## Mus musculus Znf593 Zinc finger protein 593

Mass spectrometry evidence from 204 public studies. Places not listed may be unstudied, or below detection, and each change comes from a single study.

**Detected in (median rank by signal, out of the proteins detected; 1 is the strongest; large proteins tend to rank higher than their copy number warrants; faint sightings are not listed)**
- activated CD4+ T cells: no. 700 of 4600 (2 studies, 620 to 780)
- BMA3.1A7 cells: no. 910 of 5500 (1 study)
- intestinal crypts: no. 810 of 4100 (1 study)
- naive CD4+ T cells: no. 820 of 3800 (3 studies, 730 to 1800)
- bone marrow inflammatory monocytes: no. 1100 of 6700 (1 study)
- naive CD8+ T cells: no. 1000 of 4700 (2 studies, 620 to 1400)
- MEF cells: no. 1200 of 5100 (1 study)
- neuroblastoma tumor: no. 1600 of 8200 (2 studies, 790 to 2500)
- Neuro-2a cells: no. 1500 of 6900 (3 studies, 1100 to 1800)
- induced regulatory T cells: no. 1200 of 3800 (1 study)
- CD8+ T cells: no. 1700 of 6600 (13 studies, middle half 1300 to 2700)
- BV-2 cells: no. 1700 of 6200 (3 studies, 1400 to 2200)
- J774A.1 cells: no. 1700 of 5900 (1 study)
- activated B cells: no. 1900 of 7800 (2 studies, 1400 to 2400)
- hepatocytes: no. 1400 of 3900 (3 studies, 1200 to 3800)
- lung adenocarcinoma cells: no. 1700 of 5500 (1 study)
- leukemia stem cells: no. 1800 of 6100 (2 studies, 1700 to 1800)
- primary hepatocytes: no. 1600 of 4900 (2 studies, 1000 to 2200)
- pancreatic cancer cells: no. 2000 of 7100 (1 study)
- pancreas: no. 2100 of 7400 (2 studies, 990 to 3200)
- immortalized bone marrow-derived macrophages: no. 1800 of 5100 (3 studies, 720 to 2000)
- pancreatic cancer organoids: no. 1800 of 5100 (1 study)
- B cells: no. 2000 of 6000 (1 study)
- mIMCD3 cells: no. 1900 of 5400 (1 study)
- marginal zone B cells: no. 1800 of 4900 (1 study)
- splenic marginal zone B cells: no. 1800 of 4900 (1 study)
- CGR8 cells: no. 2000 of 6000 (1 study)
- small cell lung cancer cells: no. 2000 of 5700 (1 study)
- T cells: no. 2200 of 6100 (3 studies, 1000 to 3900)
- hematopoietic progenitor cells: no. 2300 of 6600 (1 study)
- pluripotent stem cells: no. 2500 of 7000 (1 study)
- thymus: no. 2600 of 7900 (2 studies, 2300 to 3000)
- cytotoxic T cells: no. 2400 of 6600 (5 studies, 2000 to 2900)
- neural stem cells: no. 2400 of 6000 (2 studies, 1800 to 2900)
- pre-B cells: no. 1700 of 3100 (1 study)
- cultured microglia: no. 2600 of 7000 (1 study)
- IMG microglial cells: no. 2700 of 7700 (2 studies, 2500 to 3000)
- embryonic stem cells: no. 2200 of 5000 (21 studies, middle half 1700 to 2500)
- E0771 cells: no. 2400 of 6000 (1 study)
- spleen B cells: no. 2400 of 5900 (2 studies, 2100 to 2800)
- microglia: no. 2700 of 7000 (5 studies, 1400 to 4300)
- peritoneal mast cells: no. 2300 of 4700 (1 study)
- spinal cord macrophages: no. 3000 of 8400 (1 study)
- Hepa 1-6 cells: no. 2900 of 7800 (1 study)
- natural killer cells: no. 2300 of 4600 (2 studies, 2000 to 2600)
- Th2 cells: no. 2900 of 7200 (2 studies, 2500 to 3400)
- colon epithelial cells: no. 2400 of 4700 (1 study)
- CD4+ T cells: no. 3000 of 7100 (6 studies, 1300 to 4700)
- mast cells: no. 2800 of 6600 (1 study)
- muscle stem cells: no. 2700 of 5900 (2 studies, 2400 to 3000)
- spleen: no. 3200 of 8200 (6 studies, 2600 to 3600)
- lung tumor: no. 2400 of 4400 (1 study)
- morula: no. 2400 of 4300 (2 studies, 2100 to 2700)
- hepatoma cells: no. 3400 of 8600 (1 study)
- head: no. 2800 of 5800 (1 study)
- embryonic fibroblasts: no. 3000 of 6500 (14 studies, middle half 1800 to 3200)
- blastocyst: no. 2500 of 4400 (3 studies, 1300 to 2600)
- embryo: no. 2800 of 5700 (1 study)
- C2C12 myotubes: no. 2700 of 5300 (2 studies, 1500 to 3900)
- KP-1 cells: no. 2200 of 3600 (1 study)
- spinal cord stem cell cultures: no. 3300 of 7700 (1 study)
- KPK cells: no. 2300 of 3700 (1 study)
- cancer-associated fibroblasts: no. 2900 of 5500 (1 study)
- RAW264.7 cells: no. 3000 of 5700 (2 studies, 2400 to 3600)
- NIH-3T3 cells: no. 3200 of 6200 (4 studies, 1800 to 3300)
- bone marrow-derived macrophages: no. 3200 of 6300 (4 studies, 2000 to 4300)
- Pfa1 cells: no. 2600 of 4100 (1 study)
- peritoneal macrophages: no. 3500 of 6800 (1 study)
- ovary: no. 3800 of 7900 (1 study)
- spermatogonia: no. 3300 of 5900 (2 studies, 2800 to 3800)
- primary myoblasts: no. 3000 of 5000 (2 studies, 2800 to 3200)
- CLU177 cells: no. 2800 of 4100 (1 study)
- AML cells: no. 3200 of 5600 (1 study)
- gastruloids: no. 3200 of 5500 (1 study)
- immortalized macrophages: no. 3100 of 4900 (1 study)
- Ba/F3 cells: no. 3200 of 5300 (2 studies)
- kidney medullary cells: no. 2900 of 4200 (1 study)
- spermatocytes: no. 3800 of 7000 (1 study)
- intestine: no. 4000 of 7800 (2 studies, 3700 to 4200)
- tenocytes: no. 3500 of 6200 (1 study)
- peritoneal exudate cells: no. 3200 of 4700 (1 study)
- pancreatic epithelial cells: no. 3500 of 5400 (1 study)
- blood progenitor cells: no. 4400 of 8300 (1 study)
- lung: no. 3900 of 6500 (4 studies, 1300 to 5300)
- splenic red pulp macrophages: no. 3900 of 6400 (1 study)
- gonadal white adipocytes: no. 4300 of 7600 (1 study)
- blood myeloid cells: no. 3900 of 6000 (1 study)
- adipose tissue: no. 4100 of 6500 (1 study)
- retina: no. 4000 of 6100 (2 studies, 2900 to 5000)
- MutuDC cells: no. 4100 of 6400 (1 study)
- testis: no. 4800 of 8900 (2 studies, 4200 to 5400)
- B16-F10 cells: no. 4400 of 7400 (1 study)
- kidney glomerulus: no. 4900 of 8800 (1 study)
- glomerulus: no. 4200 of 6300 (3 studies, 2100 to 4700)
- round spermatids: no. 4400 of 7000 (1 study)
- posterior presomitic mesoderm: no. 4600 of 7800 (1 study)
- liver: no. 4500 of 7300 (14 studies, middle half 3300 to 4800)
- fibroblasts: no. 4700 of 7900 (1 study)
- colon: no. 5000 of 8800 (3 studies, 2400 to 5100)
- paw skin: no. 4400 of 6900 (2 studies, 4300 to 4500)
- Th17 cells: no. 4100 of 6000 (1 study)
- somites: no. 4800 of 7800 (1 study)
- glomeruli: no. 5500 of 9700 (1 study)
- lymph node T cells: no. 4700 of 7000 (1 study)
- anterior presomitic mesoderm: no. 5000 of 7800 (1 study)
- cerebellum: no. 4700 of 6900 (1 study)
- stomach: no. 5200 of 8000 (2 studies, 4800 to 5600)
- podocytes: no. 5100 of 7400 (1 study)
- brown adipose tissue: no. 5400 of 7900 (1 study)
- visceral adipose tissue: no. 6000 of 8700 (1 study)

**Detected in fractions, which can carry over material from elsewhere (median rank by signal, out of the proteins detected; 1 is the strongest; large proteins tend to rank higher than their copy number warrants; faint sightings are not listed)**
- embryonic stem cells, nucleus: no. 850 of 6700 (1 study)
- pluripotent stem cells, chromatin: no. 980 of 5600 (1 study)
- embryonic stem cells, chromatin: no. 800 of 3500 (4 studies, 370 to 1400)
- bone marrow, cytoplasm: no. 1300 of 8000 (1 study)

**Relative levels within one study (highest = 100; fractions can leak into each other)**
- blastocyst 100, morula 74, 8-cell embryo 32, MII oocytes 30, down to late 2-cell embryo 9
- microglia 100, BV-2 cells 67, cultured microglia 33

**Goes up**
- primary B cells from mouse lymph nodes, activated in culture; LPS + IL-4 stimulation vs naive: 1.7× (n=3)
- primary B cells from mouse lymph nodes; activated vs naive: 2.5× (n=3)
- CD19+ B cells sorted from lymph nodes of adult C57BL/6 mice; LPS and IL-4 (24 h) vs naive: 1.8× (n=3)
- blastocysts from C57BL/6J female x PWK/PhJ male mice, cultured in vitro from 8-cell embryos vs full-grown oocytes of C57BL/6J female mice; blastocyst vs full-grown oocyte: quantified only in Blastocyst (n=2)
- primary CD4+ T cells from mice transduced with an empty vector; CD3/CD28 activation for 24 h vs non-stimulated, empty vector: 1.7× (n=4)
- mouse embryonic stem cells (E14TG2a) differentiated towards epiblast-like cells; 24 h of epiblast-like cell induction vs untreated: 1.7× (n=4)
- mouse embryonic stem cells (E14TG2a) differentiated towards epiblast-like cells; 48 h of epiblast-like cell induction vs untreated: 1.6× (n=4)
- mouse E14Tg2a embryonic stem cells; 2iL to serum/LIF for 1 day vs 2iL: 1.7× (n=3)
- epiblast-like cells differentiated for 48 h from mouse J1 embryonic stem cells vs naive mouse J1 embryonic stem cells cultured in 2i/LIF; epiblast-like cells (48 h differentiation) vs naive embryonic stem cells, both wild type: 2.1× (n=3)
- mouse embryonic stem cell-derived gastruloids; 72 h vs 0 h: 2.2× (n=3)
- mouse embryonic stem cell-derived gastruloids; 96 h vs 0 h: 2× (n=3)
- mouse embryonic stem cell-derived gastruloids; 120 h vs 0 h: 1.9× (n=3)
- allograft tumors of mouse melanoma cells grown in C57BL/6 mice; Ndufs4 knockout vs non-targeting control: 1.4× (n=4)
- mouse oocytes and preimplantation embryos; morula vs 8-cell embryo: 2.1× (n=3)
- primary hepatocytes isolated from liver of adult male C57BL/6NTac mice and 2D-cultured vs liver of adult male C57BL/6NTac mice; 24 h 2D culture of primary hepatocytes vs whole liver: 1.6× (n=8)
- sciatic nerve of 4-week-old male mice; spared nerve injury vs sham surgery, 14 days after: 1.7× (n=6)
- in vitro-expanded IL-17-producing γδ T cells from mouse lymph nodes; IL-1β and IL-23 (psoriatic) vs IL-7 alone (homeostatic): 1.6× (n=12)

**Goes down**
- splenic CD23+ B cells from mice, purified and stimulated in vitro; TLR9 ligand added vs none, in wild-type B cells stimulated with anti-IgM and anti-CD40: 1.8× (n=4)
- splenic CD23+ B cells from mice, purified and stimulated in vitro; TLR9 ligand added vs none, in Rock1 knockout B cells stimulated with anti-IgM and anti-CD40: 1.6× (n=4)
- mouse Ba/F3 cells expressing FLT3-ITD with the insertion in the juxtamembrane domain; quizartinib (24 h) vs untreated: 1.7× (n=4)
- brain of C57BL/6J mice; 4 weeks vs 1 week of age: 2.5× (n=9)
- cultured Kras-driven mouse cancer cells (PMXS vector control line); 24 h starvation vs untreated: 1.8× (n=3)
- mouse macrophages in culture; Neisseria OMVs (50 µg/mL, 24 h) vs PBS: 1.7× (n=3)
- cultured primary mouse mast cells; IgE, IL-4 and IL-33 vs untreated: 1.7× (n=4)
- mouse embryonic fibroblast (MEF) cells; osmotic stress (sucrose 450 mosm/L, 24 h) vs control medium, both Bpgm knockdown: 1.6× (n=5)
- oocytes isolated from mouse ovaries; postnatal day 5 vs day 2: 3.9× (n=6)
- sorted male germ cells from mouse testis; round spermatids vs late diplotene spermatocytes: 1.7× (n=3)
- murine T cells; hypoxia vs normoxia, wild type: 1.7× (n=4)

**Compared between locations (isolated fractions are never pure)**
- Mus musculus; Lgr5-high cells vs Lgr5-low cells: 1.8× higher (n=12)
- mouse neural stem cells; nucleus vs cytosol: 2× lower (n=4)

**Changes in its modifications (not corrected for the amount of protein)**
- S98 phosphorylation (Q9DB42): mouse embryonic stem cells grown in SILAC medium; etoposide (0.5 µM, 4 h) vs untreated: 6× higher (n=2)